Title: Homo sapiens OSBPL7, Oxysterol-binding protein-related protein 7 [Q9BZF2]

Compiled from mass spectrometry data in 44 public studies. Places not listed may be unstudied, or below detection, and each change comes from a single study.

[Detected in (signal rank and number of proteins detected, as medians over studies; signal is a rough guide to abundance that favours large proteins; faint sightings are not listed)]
* stool: rank 100 of 370 (1 study)
* hCMEC/D3 cells: rank 780 of 3200 (1 study)
* SH-SY5Y cells: rank 4500 of 8700 (1 study)
* patient-derived tumoroids: rank 4100 of 6600 (1 study)
* LS180 cells: rank 5400 of 11000 (1 study)
* Huh7 cells: rank 5400 of 11000 (1 study)
* HaCaT cells (Homo sapiens with Human alphaherpesvirus 1): rank 4300 of 6600 (1 study)
* Merkel cell carcinoma xenograft tumor (Homo sapiens with Mus musculus): rank 5500 of 11000 (1 study)
* kidney tubular epithelial cells: rank 5100 of 9200 (1 study)
* pericytes: rank 4400 of 6500 (1 study)
* intestinal organoid monolayers (Homo sapiens with microbial community): rank 4400 of 6300 (1 study)
* HaCaT cells: rank 5100 of 8400 (3 studies, 4600 to 6600)
* D283 Med cells: rank 5500 of 9600 (1 study)
* Ramos cells: rank 4700 of 6800 (1 study)
* U2OS cells: rank 5300 of 8700 (1 study)
* prefrontal cortex: rank 5200 of 8500 (1 study)
* MAST109 cells: rank 5300 of 8700 (1 study)
* MM.1S cells: rank 5300 of 8300 (1 study)
* prostate cancer organoids: rank 4900 of 7100 (1 study)
* A-498 cells: rank 5100 of 7400 (1 study)
* Jurkat cells: rank 5300 of 7700 (1 study)
* KCNR cells: rank 5700 of 8700 (1 study)
* cardiac endothelial cells: rank 5800 of 8400 (1 study)
* JJN-3 cells: rank 5800 of 8400 (1 study)
* Mast97 cells: rank 6000 of 8700 (1 study)
* ovarian tumor: rank 6100 of 8900 (1 study)
* SK-MEL-28 cells: rank 6800 of 11000 (1 study)
* HEK293 cells: rank 7500 of 11000 (1 study)

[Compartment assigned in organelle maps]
* cytosol: NCI-H2009 cells

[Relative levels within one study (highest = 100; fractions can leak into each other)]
* HCC70 cells 100, MCF7 cells 92, HCC1937 cells 75, LCC2 cells 50, down to BT-549 cells 35
* T47D cells 100, MCF7 cells 90, MDA-MB-157 cells 68, HCC38 cells 66, down to BT-20 cells 46
* MDA-MB-453 cells 100, HCC1937 cells 99, MDA-MB-468 cells 77, MDA-MB-231 cells 70, down to BT-549 cells 47
* COG-LL-394h cells 100, MN-60 cells 91, Kasumi-10 cells 90, COG-LL-355h cells 86, down to CCRF-HSB-2 cells 38

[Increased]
* gefitinib (48 h) vs untreated, both with control siRNA [human A431 epidermoid carcinoma cells]: 1.3× (n=3)
* cortical organoids (IDMA medium) vs undifferentiated iPSCs [10-week cortical organoids differentiated from human induced pluripotent stem cells vs human induced pluripotent stem cells (UCLiOO017-A-1 line)]: quantified only in IDMA organoid (n=3)
* hypoxia (1% O2, 1 week) vs normoxia (21% O2) [human HEK293 wild-type cells]: 1.7× (n=3)
* doxycycline-induced SPG7 E409Q vs uninduced (DMSO) [human HEK cells with inducible His-tagged SPG7]: 1.8× (n=5)
* day 1 vs day 0 of neuronal differentiation [H9 human embryonic stem cells differentiating into induced neurons by NGN2 induction]: 1.7× (n=2)
* day 2 vs day 0 of neuronal differentiation [H9 human embryonic stem cells differentiating into induced neurons by NGN2 induction]: 2.1× (n=2)
* day 4 vs day 0 of neuronal differentiation [H9 human embryonic stem cells differentiating into induced neurons by NGN2 induction]: 3.4× (n=2)
* day 6 vs day 0 of neuronal differentiation [H9 human embryonic stem cells differentiating into induced neurons by NGN2 induction]: 3.6× (n=2); this study has 3 more such comparisons
* day 17 of differentiation vs day 0 [human induced pluripotent stem cells differentiated into keratinocytes in culture]: 2.6× (n=5)
* day 3 of neuronal differentiation vs undifferentiated iPSCs [human KOLF2.1J iPSCs differentiated into neurons in culture]: 1.7× (n=5)
* day 7 of neuronal differentiation vs undifferentiated iPSCs [human KOLF2.1J iPSCs differentiated into neurons in culture]: 2× (n=5)
* day 10 of neuronal differentiation vs undifferentiated iPSCs [human KOLF2.1J iPSCs differentiated into neurons in culture]: 2.1× (n=5)
* day 14 of neuronal differentiation vs undifferentiated iPSCs [human KOLF2.1J iPSCs differentiated into neurons in culture]: 2.1× (n=5); this study has 2 more such comparisons
* basal-out suspension culture vs Matrigel culture, both in differentiation medium for 6 days [human jejunal enteroids derived from adult stem cells]: 2.9× (n=4)
* day 3 vs day 0 of neuronal induction, 2D culture [human ReNcell neural stem cells differentiated into neurons]: 2.6× (n=2)
* day 8 vs day 0 of neuronal induction, 2D culture [human ReNcell neural stem cells differentiated into neurons]: 3.1× (n=2)
* day 18 vs day 0 of neuronal induction, 2D culture [human ReNcell neural stem cells differentiated into neurons]: 2.6× (n=2)
* day 3 vs day 0 of neuronal induction, 3D culture [human ReNcell neural stem cells differentiated into neurons]: 1.7× (n=2)
* day 18 vs day 0 of neuronal induction, 3D culture [human ReNcell neural stem cells differentiated into neurons]: 2× (n=2)
* differentiated vs undifferentiated, wild type [human SH-SY5Y neuroblastoma cells]: 7.6× (n=3)
* differentiation for 10 days vs undifferentiated, wild type [human SH-SY5Y neuroblastoma cells]: 1.9× (n=3)
* acidic pH 6.4 vs pH 7.4, both in hypoxia [human SW1222 colorectal cancer cells]: 1.6× (n=3)

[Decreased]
* EBV infection (2 days) vs uninfected [primary B cells isolated from human peripheral blood and cultured]: 1.5× (n=3)
* triple-negative breast tumor vs matched adjacent non-tumor tissue [surgically resected breast tissue from patients with triple-negative breast cancer]: 3.2× (n=9)
* DMAG-17 (3 days) vs untreated [proliferative early-passage human IMR90 lung fibroblasts]: quantified only in untreated (n=3)

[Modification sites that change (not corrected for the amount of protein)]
* S152 phosphorylation (Q9BZF2): 10% serum (10 min) vs untreated [human HaCaT cells]: 2.8× higher (n=4)
* S226 phosphorylation (Q9BZF2): activation for 6 h vs unstimulated [human Jurkat T cells]: 1.8× lower (n=3)
* S256 phosphorylation (Q9BZF2): 10% serum (10 min) vs untreated [human cardiac myocytes (HCM) in culture]: 3.3× lower (n=4)
* S272 phosphorylation (Q9BZF2): MRTX1257 (24 h) vs DMSO [human NCI-H358 lung cancer cells]: 1.4× higher (n=4)
* S272 phosphorylation (Q9BZF2): MRTX1257 (72 h) vs DMSO [human NCI-H358 lung cancer cells]: 1.7× higher (n=4)
* T42 phosphorylation (Q9BZF2): 10% serum (10 min) vs untreated [human cardiac myocytes (HCM) in culture]: 6.2× higher (n=4)
* T42 phosphorylation (Q9BZF2): 10% serum (10 min) vs untreated [human HaCaT cells]: 5.7× higher (n=4)